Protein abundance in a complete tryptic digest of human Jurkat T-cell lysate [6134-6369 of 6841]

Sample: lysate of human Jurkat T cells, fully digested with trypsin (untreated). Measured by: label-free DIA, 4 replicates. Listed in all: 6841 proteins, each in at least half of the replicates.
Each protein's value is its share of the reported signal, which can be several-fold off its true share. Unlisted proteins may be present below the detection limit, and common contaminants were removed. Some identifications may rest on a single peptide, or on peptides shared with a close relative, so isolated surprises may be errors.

• CGREF1 – Cell growth regulator with EF hand domain protein 1 [Q99674]; 1.9 ppm
• PRTFDC1 – Phosphoribosyltransferase domain-containing protein 1 [Q9NRG1]; 1.9 ppm
• PTCD2 – Pentatricopeptide repeat-containing protein 2, mitochondrial [Q8WV60]; 1.9 ppm
• LAMA5 – Laminin subunit alpha-5 [O15230]; 1.9 ppm
• HOOK1 – Protein Hook homolog 1 [Q9UJC3]; 1.9 ppm
• SH3BP5L – SH3 domain-binding protein 5-like [Q7L8J4]; 1.9 ppm
• MYO10 – Unconventional myosin-X [Q9HD67]; 1.9 ppm
• STON2 – Stonin-2 [Q8WXE9]; 1.9 ppm
• TES – Testin [Q9UGI8]; 1.9 ppm
• SNAPC3 – snRNA-activating protein complex subunit 3 [Q92966]; 1.9 ppm
• HSD17B11 – Estradiol 17-beta-dehydrogenase 11 [Q8NBQ5]; 1.9 ppm
• HERC3 – Probable E3 ubiquitin-protein ligase HERC3 [Q15034]; 1.9 ppm
• MTFP1 – Mitochondrial fission process protein 1 [Q9UDX5]; 1.9 ppm
• RELB – Transcription factor RelB [Q01201]; 1.9 ppm
• BTBD1 – BTB/POZ domain-containing protein 1 [Q9H0C5]; 1.9 ppm
• ASAP1 – Arf-GAP with SH3 domain, ANK repeat and PH domain-containing protein 1 [Q9ULH1]; 1.9 ppm
• PNMA8A – Paraneoplastic antigen-like protein 8A [Q86V59]; 1.9 ppm
• MEIS1 – Homeobox protein Meis1 [O00470]; 1.9 ppm
• HPD – 4-hydroxyphenylpyruvate dioxygenase [P32754]; 1.9 ppm
• CRACD – Capping protein-inhibiting regulator of actin dynamics [Q6ZU35]; 1.8 ppm
• RC3H2 – Roquin-2 [Q9HBD1]; 1.8 ppm
• METTL15 – 12S rRNA N(4)-cytidine methyltransferase METTL15 [A6NJ78]; 1.8 ppm
• GALNS – N-acetylgalactosamine-6-sulfatase [P34059]; 1.8 ppm
• MCRIP2 – MAPK regulated corepressor interacting protein 2 [Q9BUT9]; 1.8 ppm
• CMC1 – COX assembly mitochondrial protein homolog [Q7Z7K0]; 1.8 ppm
• EPN2 – Epsin-2 [O95208]; 1.8 ppm
• PODXL – Podocalyxin [O00592]; 1.8 ppm
• EPB41L1 – Band 4.1-like protein 1 [Q9H4G0]; 1.8 ppm
• SLC23A2 – Solute carrier family 23 member 2 [Q9UGH3]; 1.8 ppm
• HACL1 – 2-hydroxyacyl-CoA lyase 1 [Q9UJ83]; 1.8 ppm
• EDEM1 – ER degradation-enhancing alpha-mannosidase-like protein 1 [Q92611]; 1.8 ppm
• NSD2 – Histone-lysine N-methyltransferase NSD2 [O96028]; 1.8 ppm
• DUS4L – tRNA-dihydrouridine(20a/20b) synthase [NAD(P)+]-like [O95620]; 1.8 ppm
• WIPF2 – WAS/WASL-interacting protein family member 2 [Q8TF74]; 1.8 ppm
• EHMT2 – Histone-lysine N-methyltransferase EHMT2 [Q96KQ7]; 1.8 ppm
• CNOT6 – CCR4-NOT transcription complex subunit 6 [Q9ULM6]; 1.8 ppm
• PLSCR1 – Phospholipid scramblase 1 [O15162]; 1.8 ppm
• ECI1 – Enoyl-CoA delta isomerase 1, mitochondrial [P42126]; 1.8 ppm
• YIF1B – Protein YIF1B [Q5BJH7]; 1.8 ppm
• SFN – 14-3-3 protein sigma [P31947]; 1.8 ppm
• COQ5 – 2-methoxy-6-polyprenyl-1,4-benzoquinol methylase, mitochondrial [Q5HYK3]; 1.8 ppm
• ZHX1-C8orf76/C8orf76 – Zinc fingers and homeoboxes protein 1, isoform 2 [Q96EF9]; 1.8 ppm
• RNF34 – E3 ubiquitin-protein ligase RNF34 [Q969K3]; 1.8 ppm
• TTC28 – Tetratricopeptide repeat protein 28 [Q96AY4]; 1.8 ppm
• MSL1 – Male-specific lethal 1 homolog [Q68DK7]; 1.8 ppm
• TRIM44 – Tripartite motif-containing protein 44 [Q96DX7]; 1.8 ppm
• MARCKS – Myristoylated alanine-rich C-kinase substrate [P29966]; 1.7 ppm
• DNTTIP2 – Deoxynucleotidyltransferase terminal-interacting protein 2 [Q5QJE6]; 1.7 ppm
• MOCOS – Molybdenum cofactor sulfurase [Q96EN8]; 1.7 ppm
• USP40 – Ubiquitin carboxyl-terminal hydrolase 40 [Q9NVE5]; 1.7 ppm
• ABHD5 – 1-acylglycerol-3-phosphate O-acyltransferase ABHD5 [Q8WTS1]; 1.7 ppm
• MAP3K3 – Mitogen-activated protein kinase kinase kinase 3 [Q99759]; 1.7 ppm
• PTP4A1 – Protein tyrosine phosphatase type IVA 1 [Q93096]; 1.7 ppm
• KYNU – Kynureninase [Q16719]; 1.7 ppm
• KIF1C – Kinesin-like protein KIF1C [O43896]; 1.7 ppm
• LRRC8C – Volume-regulated anion channel subunit LRRC8C [Q8TDW0]; 1.7 ppm
• STOM – Stomatin [P27105]; 1.7 ppm
• PBDC1 – Protein PBDC1 [Q9BVG4]; 1.7 ppm
• UBALD1 – UBA-like domain-containing protein 1 [Q8TB05]; 1.7 ppm
• FBXW2 – F-box/WD repeat-containing protein 2 [Q9UKT8]; 1.7 ppm
• TRMT61B – tRNA (adenine(58)-N(1))-methyltransferase, mitochondrial [Q9BVS5]; 1.7 ppm
• PKP3 – Plakophilin-3 [Q9Y446]; 1.7 ppm
• IQSEC1 – IQ motif and SEC7 domain-containing protein 1 [Q6DN90]; 1.7 ppm
• PDE4A – 3',5'-cyclic-AMP phosphodiesterase 4A [P27815]; 1.7 ppm
• KLHDC2 – Kelch domain-containing protein 2 [Q9Y2U9]; 1.7 ppm
• SIL1 – Nucleotide exchange factor SIL1 [Q9H173]; 1.7 ppm
• PTCD1 – Pentatricopeptide repeat-containing protein 1, mitochondrial [O75127]; 1.7 ppm
• SECISBP2L – Selenocysteine insertion sequence-binding protein 2-like [Q93073]; 1.7 ppm
• TRPS1 – Zinc finger transcription factor Trps1 [Q9UHF7]; 1.7 ppm
• BTN2A1/BTN2A2 – Butyrophilin subfamily 2 member A1 [Q7KYR7]; 1.7 ppm
• SCAPER – S phase cyclin A-associated protein in the endoplasmic reticulum [Q9BY12]; 1.7 ppm
• CCDC32 – Coiled-coil domain-containing protein 32 [Q9BV29]; 1.7 ppm
• CRYAB – Alpha-crystallin B chain [P02511]; 1.7 ppm
• FCHO2 – F-BAR domain only protein 2 [Q0JRZ9]; 1.7 ppm
• MAD2L1BP – MAD2L1-binding protein [Q15013]; 1.7 ppm
• DIP2A – Disco-interacting protein 2 homolog A [Q14689]; 1.7 ppm
• PLOD1 – Procollagen-lysine,2-oxoglutarate 5-dioxygenase 1 [Q02809]; 1.7 ppm
• GAB1 – GRB2-associated-binding protein 1 [Q13480]; 1.7 ppm
• ICAM1 – Intercellular adhesion molecule 1 [P05362]; 1.7 ppm
• MSLN – Mesothelin [Q13421]; 1.7 ppm
• SULT1C4 – Sulfotransferase 1C4 [O75897]; 1.7 ppm
• PSD3 – PH and SEC7 domain-containing protein 3 [Q9NYI0]; 1.7 ppm
• PDSS2 – All trans-polyprenyl-diphosphate synthase PDSS2 [Q86YH6]; 1.7 ppm
• NR2F1 – COUP transcription factor 1 [P10589]; 1.7 ppm
• TPD52L1 – Tumor protein D53 [Q16890]; 1.6 ppm
• ADPGK – ADP-dependent glucokinase [Q9BRR6]; 1.6 ppm
• NQO1 – NAD(P)H dehydrogenase [quinone] 1 [P15559]; 1.6 ppm
• THAP4 – Peroxynitrite isomerase THAP4 [Q8WY91]; 1.6 ppm
• LRP1 – Prolow-density lipoprotein receptor-related protein 1 [Q07954]; 1.6 ppm
• RBM45 – RNA-binding protein 45 [Q8IUH3]; 1.6 ppm
• GAGE2B/GAGE13/GAGE2A/… – G antigen 2B/2C [Q13066]; 1.6 ppm
• DSCAM – Cell adhesion molecule DSCAM [O60469]; 1.6 ppm
• TBX3 – T-box transcription factor TBX3 [O15119]; 1.6 ppm
• MSRB3 – Methionine-R-sulfoxide reductase B3 [Q8IXL7]; 1.6 ppm
• NEK4 – Serine/threonine-protein kinase Nek4 [P51957]; 1.6 ppm
• CD276 – CD276 antigen [Q5ZPR3]; 1.6 ppm
• BAIAP2 – BAR/IMD domain-containing adapter protein 2 [Q9UQB8]; 1.6 ppm
• ABCB6 – ATP-binding cassette sub-family B member 6 [Q9NP58]; 1.6 ppm
• SEZ6 – Seizure protein 6 homolog [Q53EL9]; 1.6 ppm
• PCSK9 – Proprotein convertase subtilisin/kexin type 9 [Q8NBP7]; 1.6 ppm
• PITPNM1 – Membrane-associated phosphatidylinositol transfer protein 1 [O00562]; 1.6 ppm
• TNK1 – Non-receptor tyrosine-protein kinase TNK1 [Q13470]; 1.6 ppm
• EBF4/EBF3/EBF2/… – Transcription factor COE4 [Q9BQW3]; 1.6 ppm
• OTUD7B – OTU domain-containing protein 7B [Q6GQQ9]; 1.6 ppm
• CUL9 – Cullin-9 [Q8IWT3]; 1.6 ppm
• SYNC – Syncoilin [Q9H7C4]; 1.6 ppm
• RAB31 – Ras-related protein Rab-31 [Q13636]; 1.6 ppm
• TMEM245 – Transmembrane protein 245 [Q9H330]; 1.6 ppm
• MUL1 – Mitochondrial ubiquitin ligase activator of NFKB 1 [Q969V5]; 1.6 ppm
• DHX34 – Probable ATP-dependent RNA helicase DHX34 [Q14147]; 1.6 ppm
• CNTN2 – Contactin-2 [Q02246]; 1.6 ppm
• TMEM222 – Transmembrane protein 222 [Q9H0R3]; 1.6 ppm
• ZNF281 – Zinc finger protein 281 [Q9Y2X9]; 1.6 ppm
• ACOT2 – Acyl-coenzyme A thioesterase 2, mitochondrial [P49753]; 1.6 ppm
• DNLZ – DNL-type zinc finger protein [Q5SXM8]; 1.6 ppm
• TBC1D22B – TBC1 domain family member 22B [Q9NU19]; 1.6 ppm
• HTRA1 – Serine protease HTRA1 [Q92743]; 1.6 ppm
• WNT5A/WNT5B – Protein Wnt-5a [P41221]; 1.6 ppm
• TNFAIP2 – Tumor necrosis factor alpha-induced protein 2 [Q03169]; 1.6 ppm
• KLHL18 – Kelch-like protein 18 [O94889]; 1.6 ppm
• PDE8B – High affinity cAMP-specific and IBMX-insensitive 3',5'-cyclic phosphodiesterase 8B [O95263]; 1.6 ppm
• FN3K – Fructosamine-3-kinase [Q9H479]; 1.6 ppm
• SMPD1 – Sphingomyelin phosphodiesterase [P17405]; 1.6 ppm
• NFIB – Nuclear factor 1 B-type [O00712]; 1.6 ppm
• MCC – Colorectal mutant cancer protein [P23508]; 1.6 ppm
• TIMP1 – Metalloproteinase inhibitor 1 [P01033]; 1.6 ppm
• TRUB2 – Pseudouridylate synthase TRUB2, mitochondrial [O95900]; 1.6 ppm
• STX2 – Syntaxin-2 [P32856]; 1.6 ppm
• IFT81 – Intraflagellar transport protein 81 homolog [Q8WYA0]; 1.6 ppm
• CAPN15 – Calpain-15 [O75808]; 1.6 ppm
• ATL2 – Atlastin-2 [Q8NHH9]; 1.6 ppm
• EDEM3 – ER degradation-enhancing alpha-mannosidase-like protein 3 [Q9BZQ6]; 1.6 ppm
• FBXO28 – F-box only protein 28 [Q9NVF7]; 1.6 ppm
• S100A6 – Protein S100-A6 [P06703]; 1.6 ppm
• ATP6V1G2 – V-type proton ATPase subunit G 2 [O95670]; 1.5 ppm
• MTARC1/MTARC2 – Mitochondrial amidoxime-reducing component 1 [Q5VT66]; 1.5 ppm
• SH2D4A – SH2 domain-containing protein 4A [Q9H788]; 1.5 ppm
• SIK1 – Serine/threonine-protein kinase SIK1 [P57059]; 1.5 ppm
• L1RE1 – LINE-1 retrotransposable element ORF1 protein [Q9UN81]; 1.5 ppm
• ZNF292 – Zinc finger protein 292 [O60281]; 1.5 ppm
• NOL3 – Nucleolar protein 3 [O60936]; 1.5 ppm
• ZKSCAN8 – Zinc finger protein with KRAB and SCAN domains 8 [Q15776]; 1.5 ppm
• FANCA – Fanconi anemia group A protein [O15360]; 1.5 ppm
• ITPRID2 – Protein ITPRID2 [P28290]; 1.5 ppm
• ID1 – DNA-binding protein inhibitor ID-1 [P41134]; 1.5 ppm
• NDUFAF8 – NADH dehydrogenase [ubiquinone] 1 alpha subcomplex assembly factor 8 [A1L188]; 1.5 ppm
• APC – Adenomatous polyposis coli protein [P25054]; 1.5 ppm
• NEXN – Nexilin [Q0ZGT2]; 1.5 ppm
• CCDC137 – Coiled-coil domain-containing protein 137 [Q6PK04]; 1.5 ppm
• P3H4 – Endoplasmic reticulum protein SC65 [Q92791]; 1.5 ppm
• SENP6 – Sentrin-specific protease 6 [Q9GZR1]; 1.5 ppm
• FARP2 – FERM, ARHGEF and pleckstrin domain-containing protein 2 [O94887]; 1.5 ppm
• AMOTL1 – Angiomotin-like protein 1 [Q8IY63]; 1.5 ppm
• DNAJA4 – DnaJ homolog subfamily A member 4 [Q8WW22]; 1.5 ppm
• CCNDBP1 – Cyclin-D1-binding protein 1 [O95273]; 1.5 ppm
• KCNG1 – Voltage-gated potassium channel regulatory subunit KCNG1 [Q9UIX4]; 1.5 ppm
• DPH7 – Diphthine methyltransferase [Q9BTV6]; 1.5 ppm
• DPF1 – Zinc finger protein neuro-d4 [Q92782]; 1.5 ppm
• KLHDC3 – Kelch domain-containing protein 3 [Q9BQ90]; 1.5 ppm
• ZMAT3 – Zinc finger matrin-type protein 3 [Q9HA38]; 1.5 ppm
• FANCE – Fanconi anemia group E protein [Q9HB96]; 1.5 ppm
• FANCG – Fanconi anemia group G protein [O15287]; 1.5 ppm
• PHLDB1 – Pleckstrin homology-like domain family B member 1 [Q86UU1]; 1.5 ppm
• MED12L – Mediator of RNA polymerase II transcription subunit 12-like protein [Q86YW9]; 1.5 ppm
• CARMIL1 – F-actin-uncapping protein LRRC16A [Q5VZK9]; 1.5 ppm
• KCT2 – Keratinocyte-associated transmembrane protein 2 [Q8NC54]; 1.5 ppm
• RSRC1 – Serine/Arginine-related protein 53 [Q96IZ7]; 1.5 ppm
• PSTPIP2 – Proline-serine-threonine phosphatase-interacting protein 2 [Q9H939]; 1.5 ppm
• BAX – Apoptosis regulator BAX [Q07812]; 1.5 ppm
• PCDH7 – Protocadherin-7 [O60245]; 1.5 ppm
• DENND4B – DENN domain-containing protein 4B [O75064]; 1.5 ppm
• GPRC5A – Retinoic acid-induced protein 3 [Q8NFJ5]; 1.5 ppm
• CD109 – CD109 antigen [Q6YHK3]; 1.5 ppm
• ALDH7A1 – Alpha-aminoadipic semialdehyde dehydrogenase [P49419]; 1.5 ppm
• COX7B2 – Cytochrome c oxidase subunit 7B2, mitochondrial [Q8TF08]; 1.5 ppm
• DYNC2I1 – Cytoplasmic dynein 2 intermediate chain 1 [Q8WVS4]; 1.5 ppm
• MMACHC – Cyanocobalamin reductase / alkylcobalamin dealkylase [Q9Y4U1]; 1.5 ppm
• NME3 – Nucleoside diphosphate kinase 3 [Q13232]; 1.5 ppm
• ALDH3A1 – Aldehyde dehydrogenase, dimeric NADP-preferring [P30838]; 1.5 ppm
• COL4A1/COL4A5 – Collagen alpha-1(IV) chain [P02462]; 1.5 ppm
• TIMP2 – Metalloproteinase inhibitor 2 [P16035]; 1.5 ppm
• IL6ST – Interleukin-6 receptor subunit beta [P40189]; 1.5 ppm
• GPR89A/GPR89B – Golgi pH regulator A [B7ZAQ6]; 1.5 ppm
• SH3GL2 – Endophilin-A1 [Q99962]; 1.5 ppm
• CCN1 – CCN family member 1 [O00622]; 1.5 ppm
• SNX16 – Sorting nexin-16 [P57768]; 1.5 ppm
• PRR5L – Proline-rich protein 5-like [Q6MZQ0]; 1.5 ppm
• FOXF1 – Forkhead box protein F1 [Q12946]; 1.5 ppm
• CYP2J2 – Cytochrome P450 2J2 [P51589]; 1.5 ppm
• PODXL2 – Podocalyxin-like protein 2 [Q9NZ53]; 1.5 ppm
• ALDH1A2 – Retinal dehydrogenase 2 [O94788]; 1.5 ppm
• NBEA – Neurobeachin [Q8NFP9]; 1.5 ppm
• LAMB1 – Laminin subunit beta-1 [P07942]; 1.5 ppm
• SNTA1 – Alpha-1-syntrophin [Q13424]; 1.5 ppm
• SUMO2 – Small ubiquitin-related modifier 2 [P61956]; 1.5 ppm
• CTSL – Procathepsin L [P07711]; 1.5 ppm
• OGFRL1 – Opioid growth factor receptor-like protein 1 [Q5TC84]; 1.5 ppm
• BCAM – Basal cell adhesion molecule [P50895]; 1.5 ppm
• TMEM164 – Transmembrane protein 164 [Q5U3C3]; 1.5 ppm
• CHML – Rab proteins geranylgeranyltransferase component A 2 [P26374]; 1.5 ppm
• IGFBP4 – Insulin-like growth factor-binding protein 4 [P22692]; 1.5 ppm
• HSPB8 – Heat shock protein beta-8 [Q9UJY1]; 1.5 ppm
• NID1 – Nidogen-1 [P14543]; 1.5 ppm
• ARHGAP29 – Rho GTPase-activating protein 29 [Q52LW3]; 1.4 ppm
• ME3 – NADP-dependent malic enzyme, mitochondrial [Q16798]; 1.4 ppm
• FOXF2 – Forkhead box protein F2 [Q12947]; 1.4 ppm
• MAGEA3/MAGEA6 – Melanoma-associated antigen 3 [P43357]; 1.4 ppm
• INPP1 – Inositol polyphosphate 1-phosphatase [P49441]; 1.4 ppm
• OSBP2 – Oxysterol-binding protein 2 [Q969R2]; 1.4 ppm
• WWC2 – Protein WWC2 [Q6AWC2]; 1.4 ppm
• ERMP1 – Endoplasmic reticulum metallopeptidase 1 [Q7Z2K6]; 1.4 ppm
• ARF3 – ADP-ribosylation factor 3 [P61204]; 1.4 ppm
• ELL2 – RNA polymerase II elongation factor ELL2 [O00472]; 1.4 ppm
• FOSL2 – Fos-related antigen 2 [P15408]; 1.4 ppm
• TJP1 – Tight junction protein 1 [Q07157]; 1.4 ppm
• SMOC1 – SPARC-related modular calcium-binding protein 1 [Q9H4F8]; 1.4 ppm
• LXN – Latexin [Q9BS40]; 1.4 ppm
• EGFR – Epidermal growth factor receptor [P00533]; 1.4 ppm
• LOXL2 – Lysyl oxidase homolog 2 [Q9Y4K0]; 1.4 ppm
• BET1L – BET1-like protein [Q9NYM9]; 1.4 ppm
• UEVLD – Ubiquitin-conjugating enzyme E2 variant 3 [Q8IX04]; 1.4 ppm
• LAMC1 – Laminin subunit gamma-1 [P11047]; 1.4 ppm
• WWC1 – Protein KIBRA [Q8IX03]; 1.4 ppm
• TRIM24 – Transcription intermediary factor 1-alpha [O15164]; 1.4 ppm
• NEK6 – Serine/threonine-protein kinase Nek6 [Q9HC98]; 1.4 ppm
• CDYL – Chromodomain Y-like protein [Q9Y232]; 1.4 ppm
• TENT5A – Terminal nucleotidyltransferase 5A [Q96IP4]; 1.4 ppm
• HPDL – 4-hydroxyphenylpyruvate dioxygenase-like protein [Q96IR7]; 1.4 ppm
• KLHL12 – Kelch-like protein 12 [Q53G59]; 1.4 ppm
• FGF2 – Fibroblast growth factor 2 [P09038]; 1.4 ppm
• PIGT – GPI-anchor transamidase component PIGT [Q969N2]; 1.4 ppm
• ZFYVE26 – Zinc finger FYVE domain-containing protein 26 [Q68DK2]; 1.4 ppm
• GBP2 – Guanylate-binding protein 2 [P32456]; 1.4 ppm
• PLEK2 – Pleckstrin-2 [Q9NYT0]; 1.4 ppm
• MED13 – Mediator of RNA polymerase II transcription subunit 13 [Q9UHV7]; 1.4 ppm
• CDCP1 – CUB domain-containing protein 1 [Q9H5V8]; 1.4 ppm